Whole-cell proteome of Mycolicibacterium smegmatis cultures with and without sub-inhibitory norfloxacin at 25 hours (1 to 282 of 1692)

Mycolicibacterium smegmatis mc2155, a fast-growing relative of the tuberculosis bacillus, was grown in Middlebrook 7H9 broth with glucose and Tween-80. Cultures were either left untreated or given a quarter of the minimum bactericidal concentration of norfloxacin 2.5 h after inoculation, then harvested at 25 h, a recovery phase after the initial antibiotic stress. Norfloxacin is a fluoroquinolone that poisons DNA gyrase, the only type II topoisomerase in mycobacteria. The study found that an ATP burst, rather than reactive oxygen species, is the dominant driver of its lethality. Cells were lysed by bead beating, and treated and untreated cultures are pooled here to describe the overall proteome.

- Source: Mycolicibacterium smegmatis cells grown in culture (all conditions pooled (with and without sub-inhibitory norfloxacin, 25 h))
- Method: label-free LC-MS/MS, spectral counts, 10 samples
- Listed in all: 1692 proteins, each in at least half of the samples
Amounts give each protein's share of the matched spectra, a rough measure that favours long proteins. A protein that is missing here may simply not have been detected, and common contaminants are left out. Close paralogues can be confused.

1. groEL2 – Chaperonin GroEL 2 [1.4%]
2. groES – Co-chaperonin GroES [1.4%]
3. tuf – Elongation factor Tu [0.86%]
4. MSMEG_4757 – fatty acid synthase [0.81%]
5. MSMEG_6242 – alcohol dehydrogenase, iron-containing [0.76%]
6. acnA – Aconitate hydratase A [0.66%]
7. MSMEG_3507 – fructose-bisphosphate aldolase class-I [0.63%]
8. gapA – Glyceraldehyde-3-phosphate dehydrogenase [0.61%]
9. dnaK – Chaperone protein DnaK [0.55%]
10. panB – 3-methyl-2-oxobutanoate hydroxymethyltransferase [0.52%]
11. MSMEG_1807 – acetyl-/propionyl-coenzyme A carboxylase alpha chain [0.51%]
12. MSMEG_5273 – beta-ketoadipyl CoA thiolase [0.5%]
13. groEL1 – Chaperonin GroEL 1 [0.49%]
14. tsf – Elongation factor Ts [0.47%]
15. tig – Trigger factor [0.44%]
16. tkt – transketolase [0.44%]
17. MSMEG_0035 – FHA domain protein [0.44%]
18. katG1 – Catalase-peroxidase 1 [0.43%]
19. MSMEG_0024 – peptidyl-prolyl cis-trans isomerase B [0.43%]
20. katG2 – Catalase-peroxidase 2 [0.43%]
21. pnp – Polyribonucleotide nucleotidyltransferase [0.42%]
22. rpsA – Small ribosomal subunit protein bS1 [0.41%]
23. sucD – succinyl-CoA synthetase, alpha subunit [0.4%]
24. wag31 – Cell wall synthesis protein Wag31 [0.39%]
25. eno – Enolase [0.39%]
26. MSMEG_3479 – thiol peroxidase [0.39%]
27. metK – S-adenosylmethionine synthase [0.39%]
28. pckG – Phosphoenolpyruvate carboxykinase [GTP] [0.38%]
29. MSMEG_2695 – 35 kDa protein [0.38%]
30. tal – Transaldolase [0.37%]
31. rplL – ribosomal protein L7/L12 [0.37%]
32. mhpF – Acetaldehyde dehydrogenase 2 [0.37%]
33. MSMEG_6518 – Uncharacterized protein MSMEG_6518/MSMEI_6344 [0.37%]
34. etfA – electron transfer flavoprotein, alpha subunit [0.35%]
35. adk – Adenylate kinase [0.35%]
36. ino1 – Inositol-3-phosphate synthase [0.35%]
37. MSMEG_5122 – Ferredoxin [0.34%]
38. etfB – electron transfer flavoprotein, beta subunit [0.32%]
39. MSMEG_5790 – Uncharacterized protein MSMEG_5790/MSMEI_5637 [0.32%]
40. MSMEG_1654 – isocitrate dehydrogenase, NADP-dependent [0.32%]
41. sucC – Succinate--CoA ligase [ADP-forming] subunit beta [0.31%]
42. greA – Transcription elongation factor GreA [0.3%]
43. sucB – 2-oxoglutarate dehydrogenase, E2 component, dihydrolipoamide succinyltransferase [0.3%]
44. MSMEG_4920 – Probable acetyl-CoA acetyltransferase [0.3%]
45. MSMEG_2727 – glutamate binding protein [0.29%]
46. MSMEG_3618 – alanine and proline-rich secreted protein apa [0.29%]
47. rpoA – DNA-directed RNA polymerase subunit alpha [0.28%]
48. glnA – Glutamine synthetase [0.28%]
49. MSMEG_4272 – HesB/YadR/YfhF family protein [0.28%]
50. MSMEG_6398 – antigen 85-A [0.27%]
51. MSMEG_3247 – branched-chain amino acid ABC transporter substrate-binding protein [0.27%]
52. pgk – Phosphoglycerate kinase [0.27%]
53. atpA – ATP synthase subunit alpha [0.27%]
54. fabD – Malonyl CoA-acyl carrier protein transacylase [0.26%]
55. MSMEG_4367 – Formamidase [0.26%]
56. MSMEG_3811 – universal stress protein family protein, putative [0.26%]
57. frr – Ribosome-recycling factor [0.25%]
58. rpoB – DNA-directed RNA polymerase subunit beta [0.24%]
59. grpE – co-chaperone GrpE [0.24%]
60. MSMEG_1813 – propionyl-CoA carboxylase beta chain [0.24%]
61. rplA – Large ribosomal subunit protein uL1 [0.24%]
62. asd – aspartate-semialdehyde dehydrogenase [0.23%]
63. MSMEG_6431 – Nucleoid-associated protein EspR [0.23%]
64. MSMEG_5770 – Uncharacterized protein [0.23%]
65. gatB – Aspartyl/glutamyl-tRNA(Asn/Gln) amidotransferase subunit B [0.23%]
66. MSMEG_4340 – NAD/mycothiol-dependent formaldehyde dehydrogenase [0.23%]
67. MSMEG_5890 – Uncharacterized protein [0.23%]
68. 6-bisphosphatase [0.23%]
69. MSMEG_3962 – lactate 2-monooxygenase [0.22%]
70. MSMEG_5412 – immunogenic protein MPT63 [0.22%]
71. 3-bisphosphoglycerate-dependent [0.22%]
72. glcB – malate synthase G [0.22%]
73. MSMEG_5240 – fumarate hydratase class II [0.22%]
74. MSMEG_4327 – 3-oxoacyl-[acyl-carrier-protein] synthase 1 [0.22%]
75. gltA – citrate synthase I [0.21%]
76. MSMEG_1950 – CsbD family protein [0.21%]
77. cspA – Probable cold shock protein A [0.21%]
78. thrC – Threonine synthase [0.21%]
79. MSMEG_5789 – Putative thiosulfate sulfurtransferase [0.21%]
80. MSMEG_6452 – [NADP+] succinate-semialdehyde dehydrogenase [0.21%]
81. MSMEG_1543 – eptc-inducible aldehyde dehydrogenase [0.2%]
82. MSMEG_0550 – sulfonate binding protein [0.2%]
83. MSMEG_2365 – glutamyl-tRNA(Gln) amidotransferase subunit A [0.2%]
84. MSMEG_5199 – putative acyl-CoA dehydrogenase [0.2%]
85. ilvD – dihydroxy-acid dehydratase [0.19%]
86. MSMEG_0919 – heparin-binding hemagglutinin [0.19%]
87. MSMEG_0361 – Glycosyl hydrolase family protein 3 [0.18%]
88. kgd – Multifunctional 2-oxoglutarate metabolism enzyme [0.18%]
89. pepN – aminopeptidase N [0.18%]
90. adhc1/adhC2 – NADP-dependent alcohol dehydrogenase C 1 [0.18%]
91. clpC1 – ATP-dependent Clp protease ATP-binding subunit ClpC1 [0.18%]
92. MSMEG_3106 – quinone oxidoreductase [0.18%]
93. mspB/mspA/mspC/… – Porin MspB [0.18%]
94. rho – transcription termination factor Rho [0.18%]
95. guaB1 – GMP reductase [0.18%]
96. rplJ – Large ribosomal subunit protein uL10 [0.18%]
97. MSMEG_5720 – putative 3-hydroxyacyl-CoA dehydrogenase [0.18%]
98. fadD32 – Long-chain-fatty-acid--AMP ligase FadD32 [0.17%]
99. MSMEG_0234 – metallopeptidase [0.17%]
100. glyA – Serine hydroxymethyltransferase [0.17%]
101. gnd – 6-phosphogluconate dehydrogenase, decarboxylating [0.17%]
102. MSMEG_0243 – Haemophore haem-binding domain-containing protein [0.17%]
103. aceA – isocitrate lyase [0.17%]
104. rpoC – DNA-directed RNA polymerase subunit beta' [0.17%]
105. secA1 – Protein translocase subunit SecA 1 [0.17%]
106. mIHF – Integration host factor [0.16%]
107. acpM – Meromycolate extension acyl carrier protein [0.16%]
108. MSMEG_0233 – lipoprotein Lpps [0.16%]
109. thpA – D-threitol-binding protein [0.16%]
110. MSMEG_2839 – transcriptional accessory protein [0.16%]
111. bpa – Bacterial proteasome activator [0.16%]
112. MSMEG_3493 – putative secreted protein [0.16%]
113. MSMEG_6391 – propionyl-CoA carboxylase beta chain [0.16%]
114. rpmC – Large ribosomal subunit protein uL29 [0.16%]
115. sdhA – succinate dehydrogenase, flavoprotein subunit [0.16%]
116. gcvP – glycine dehydrogenase [0.16%]
117. atpD – ATP synthase subunit beta [0.16%]
118. MSMEG_3225 – Ferredoxin-dependent glutamate synthase 1 [0.16%]
119. leuS – Leucine--tRNA ligase [0.16%]
120. MSMEG_2750 – iron-dependent repressor IdeR [0.16%]
121. MSMEG_0582 – Succinic semialdehyde dehydrogenase [0.16%]
122. MSMEG_2731 – Uncharacterized protein MSMEG_2731/MSMEI_2664 [0.15%]
123. pgi – Glucose-6-phosphate isomerase [0.15%]
124. rplI – Large ribosomal subunit protein bL9 [0.15%]
125. MSMEG_4891 – Alkyl hydroperoxide reductase C [0.15%]
126. trx – thioredoxin [0.15%]
127. acsA – Acetyl-coenzyme A synthetase [0.15%]
128. MSMEG_0702 – monooxygenase [0.15%]
129. MSMEG_3674 – PASTA domain-containing protein [0.15%]
130. fgd – F420-dependent glucose-6-phosphate dehydrogenase [0.15%]
131. xylB – xylulokinase [0.15%]
132. leuC – 3-isopropylmalate dehydratase, large subunit [0.15%]
133. guaB – inosine-5'-monophosphate dehydrogenase [0.15%]
134. MSMEG_2407 – Aldo-keto reductase MSMEG_2407/MSMEI_2346 [0.15%]
135. ilvC – Ketol-acid reductoisomerase (NADP(+)) [0.15%]
136. ssb – Single-stranded DNA-binding protein [0.15%]
137. MSMEG_5837 – glutathione peroxidase family protein [0.15%]
138. MSMEG_3209 – bifunctional HisA/TrpF protein [0.15%]
139. MSMEG_5081 – DUF3117 domain-containing protein [0.15%]
140. MSMEG_3159 – methylmalonyl-CoA mutase large subunit [0.15%]
141. fadE5 – Broad-specificity linear acyl-CoA dehydrogenase FadE5 [0.14%]
142. MSMEG_4976 – isochorismatase hydrolase [0.14%]
143. MSMEG_3235 – ABC-type amino acid transport system, secreted component [0.14%]
144. MSMEG_5680 – glyoxalase family protein [0.14%]
145. rpsJ – Small ribosomal subunit protein uS10 [0.14%]
146. MSMEG_2758 – sigma factor MysA [0.14%]
147. purH – bifunctional purine biosynthesis protein PurH [0.14%]
148. MSMEG_0372 – Oxidoreductase, short chain dehydrogenase/reductase family protein [0.14%]
149. MSMEG_6804 – sugar ABC transporter substrate-binding protein [0.14%]
150. mutA – methylmalonyl-CoA mutase, small subunit [0.14%]
151. pyc – pyruvate carboxylase [0.14%]
152. MSMEG_4692 – Uncharacterized protein MSMEG_4692/MSMEI_4575 [0.14%]
153. topA – DNA topoisomerase 1 [0.14%]
154. folD – Bifunctional protein FolD [0.14%]
155. MSMEG_1652 – O-acetylhomoserine sulfhydrylase [0.14%]
156. pgl – 6-phosphogluconolactonase [0.14%]
157. MSMEG_4295 – Hydrolase, alpha/beta fold family protein [0.14%]
158. trxB – thioredoxin-disulfide reductase [0.14%]
159. MSMEG_1684 – Primosomal protein [0.14%]
160. MSMEG_2658 – beta-lactamase [0.14%]
161. MSMEG_3619 – short chain dehydrogenase [0.13%]
162. MSMEG_1665 – aldehyde dehydrogenase (NAD) family protein [0.13%]
163. MSMEG_1285 – tetratricopeptide repeat family protein [0.13%]
164. lpdA – dihydrolipoamide dehydrogenase [0.13%]
165. MSMEG_4328 – 3-oxoacyl-[acyl-carrier-protein] synthase 2 [0.13%]
166. MSMEG_1662 – taurine-pyruvate aminotransferase [0.13%]
167. pstS – phosphate ABC transporter, phosphate-binding protein PstS [0.13%]
168. MSMEG_0464 – phosphomethylpyrimidine kinase [0.13%]
169. pheT – phenylalanyl-tRNA synthetase, beta subunit [0.13%]
170. esxB – ESAT-6-like protein EsxB [0.13%]
171. rpsP – Small ribosomal subunit protein bS16 [0.13%]
172. MSMEG_4553 – GAF domain, putative [0.13%]
173. MSMEG_4306 – Uncharacterized protein [0.13%]
174. MSMEG_6392 – polyketide synthase [0.13%]
175. MSMEG_1090 – Amidase [0.12%]
176. MSMEG_1634 – probable forkhead-associated protein [0.12%]
177. MSMEG_1165 – Nucleotide-binding protein MSMEG_1165 [0.12%]
178. hup – DNA-binding protein HupB [0.12%]
179. MSMEG_2766 – DUF3710 domain-containing protein [0.12%]
180. rplE – Large ribosomal subunit protein uL5 [0.12%]
181. garA – Glycogen accumulation regulator GarA [0.12%]
182. MSMEG_2136 [0.12%]
183. MSMEG_5037 – Oxidoreductase, FAD-binding [0.12%]
184. MSMEG_4210 – secreted protein [0.12%]
185. MSMEG_3810 – Hydrolase [0.12%]
186. MSMEG_1680 – Fimbrial assembly protein FimA [0.12%]
187. glyS – glycyl-tRNA synthetase [0.12%]
188. MSMEG_5715 – Luciferase-like domain-containing protein [0.12%]
189. MSMEG_1416 – Pyridine nucleotide-disulphide oxidoreductase [0.12%]
190. MSMEG_1951 – conserved domain protein [0.12%]
191. MSMEG_5943 – putative peroxisomal multifunctional enzyme type 2 [0.12%]
192. MSMEG_1574 – glutamate decarboxylase [0.12%]
193. MSMEG_5427 – ribose-phosphate pyrophosphokinase [0.12%]
194. prcA – Proteasome subunit alpha [0.12%]
195. MSMEG_0400 – peptide synthetase [0.12%]
196. MSMEG_1517 – spfh domain/band 7 family protein, putative [0.12%]
197. MSMEG_1735 – dihydrolipoamide dehydrogenase [0.12%]
198. MSMEG_0067 – CobQ/CobB/MinD/ParA nucleotide binding domain-containing protein [0.12%]
199. metZ – O-succinylhomoserine sulfhydrylase [0.12%]
200. purA – Adenylosuccinate synthetase [0.12%]
201. MSMEG_1934 – ATP-binding protein [0.11%]
202. MSMEG_5198 – carnitinyl-CoA dehydratase [0.11%]
203. MSMEG_6142 – UDP-glucose 4-epimerase [0.11%]
204. sodA – Superoxide dismutase [Mn] [0.11%]
205. MSMEG_0216 – 3-hydroxyacyl-CoA dehydrogenase [0.11%]
206. pdxS – Pyridoxal 5'-phosphate synthase subunit PdxS [0.11%]
207. MSMEG_3795 – Recombinase RecA [0.11%]
208. rpsE – Small ribosomal subunit protein uS5 [0.11%]
209. MSMEG_1345 – transcription antitermination protein NusG [0.11%]
210. proS – Proline--tRNA ligase [0.11%]
211. mce – methylmalonyl-CoA epimerase [0.11%]
212. mabA – 3-oxoacyl-[acyl-carrier-protein] reductase MabA [0.11%]
213. MSMEG_4313 – glyoxalase/bleomycin resistance protein/dioxygenase [0.11%]
214. MSMEG_6353 – Delta3,5-delta2,4-dienoyl-CoA isomerase [0.11%]
215. ndk – Nucleoside diphosphate kinase [0.11%]
216. MSMEG_0643 – extracellular solute-binding protein, family protein 5, putative [0.11%]
217. MSMEG_6941 – R3H domain-containing protein [0.11%]
218. MSMEG_1809 – putative thiosulfate sulfurtransferase [0.11%]
219. gcvH – Glycine cleavage system H protein [0.11%]
220. MSMEG_4533 – sulfate-binding protein [0.11%]
221. MSMEG_0131 – AMP-binding enzyme, putative [0.11%]
222. MSMEG_2940 – Probable transcriptional regulatory protein MSMEG_2940/MSMEI_2866 [0.11%]
223. MSMEG_6579 – Haemophore haem-binding domain-containing protein [0.11%]
224. MSMEG_2739 – LGFP repeat protein [0.11%]
225. prfB – Peptide chain release factor 2 [0.11%]
226. MSMEG_5940 – 2-keto-4-pentenoate hydratase [0.11%]
227. MSMEG_3095 – D-ribose-binding periplasmic protein [0.11%]
228. MSMEG_5328 – dUTPase [0.11%]
229. trpC – Indole-3-glycerol phosphate synthase [0.11%]
230. MSMEG_6938 – ParB-like partition proteins [0.1%]
231. MSMEG_5721 – acetyl-CoA acetyltransferase [0.1%]
232. ilvE – Branched-chain-amino-acid aminotransferase [0.1%]
233. MSMEG_5270 – cystathionine beta-synthase [0.1%]
234. MSMEG_0402 – linear gramicidin synthetase subunit D [0.1%]
235. MSMEG_1610 – glutamine-hydrolyzing GMP synthase [0.1%]
236. MSMEG_5055 – NAD-dependent malic enzyme [0.1%]
237. MSMEG_5183 – 3-Hydroxyacyl-CoA dehydrogenase [0.1%]
238. MSMEG_4985 – carbonic anhydrase [0.1%]
239. metE – 5-methyltetrahydropteroyltriglutamate-- homocysteine S-methyltransferase [0.1%]
240. zwf – glucose-6-phosphate 1-dehydrogenase [0.1%]
241. MSMEG_2450 – adenosylmethionine--8-amino-7-oxononanoate transaminase [0.1%]
242. MSMEG_3881 – proline dipeptidase [0.1%]
243. MSMEG_4646 – pyruvate synthase [0.1%]
244. ftsZ – cell division protein FtsZ [0.1%]
245. MSMEG_4684 – ribose 5-phosphate isomerase [0.1%]
246. glgX – glycogen debranching enzyme GlgX [0.1%]
247. ychF – GTP-binding protein YchF [0.1%]
248. dapD – 2,3,4,5-tetrahydropyridine-2,6-dicarboxylate N-succinyltransferase [0.1%]
249. MSMEG_3641 – VWFA domain-containing protein [0.1%]
250. MSMEG_6008 – acetyl-CoA acetyltransferase [0.1%]
251. MSMEG_4700 – ABC-transporter protein, ATP binding component [0.1%]
252. MSMEG_4535 – Trehalase [0.1%]
253. MSMEG_6127 – anti-anti-sigma factor [0.099%]
254. infC – translation initiation factor IF-3 [0.099%]
255. rplU – Large ribosomal subunit protein bL21 [0.099%]
256. glf – UDP-galactopyranose mutase [0.099%]
257. fbpB – Diacylglycerol acyltransferase/mycolyltransferase Ag85B [0.099%]
258. proC – pyrroline-5-carboxylate reductase [0.098%]
259. MSMEG_1603 – Uncharacterized oxidoreductase MSMEG_1603/MSMEI_1564 [0.098%]
260. rpsB – Small ribosomal subunit protein uS2 [0.098%]
261. dps – DNA protection during starvation protein [0.098%]
262. tpiA – triosephosphate isomerase [0.097%]
263. rplB – Large ribosomal subunit protein uL2 [0.097%]
264. gyrA – DNA gyrase subunit A [0.097%]
265. argJ – arginine biosynthesis bifunctional protein ArgJ [0.097%]
266. ehuB – ectoine/hydroxyectoine ABC transporter solute-binding protein [0.097%]
267. MSMEG_5486 – peptidase S1 and S6, chymotrypsin/Hap [0.097%]
268. bphI-2 – 4-hydroxy-2-oxovalerate aldolase 2 [0.096%]
269. MSMEG_0913 – methoxy mycolic acid synthase 1 [0.096%]
270. MSMEG_0732 – chaperone ClpB [0.096%]
271. bfr – bacterioferritin [0.096%]
272. MSMEG_2027 – Nitroreductase [0.096%]
273. MSMEG_1033 – Ribonucleoside-diphosphate reductase subunit beta [0.096%]
274. prcB – Proteasome subunit beta [0.095%]
275. MSMEG_5435 – Putative ligase MSMEG_5435/MSMEI_5285 [0.095%]
276. rplO – ribosomal protein L15 [0.095%]
277. MSMEG_6425 – rhodanese-like domain protein [0.095%]
278. nrdE1/nrdE2 – Ribonucleoside-diphosphate reductase subunit alpha 1 [0.095%]
279. sufB – FeS assembly protein SufB [0.095%]
280. MSMEG_4464 – modulator of DNA gyrase [0.094%]
281. rpsM – Small ribosomal subunit protein uS13 [0.094%]
282. MSMEG_6189 – transcriptional regulator, Crp/Fnr family protein [0.094%]

The chaperonin GroEL2 and its co-chaperonin GroES lead the list, followed by elongation factor Tu, fatty acid synthase and enzymes of glycolysis and the TCA cycle such as aldolase, glyceraldehyde-3-phosphate dehydrogenase and aconitase. Both catalase-peroxidases, KatG1 and KatG2, also rank among the most abundant proteins. Values are each protein's share of all spectral counts, not absolute amounts, and spectral counts tend to favour large and highly expressed proteins.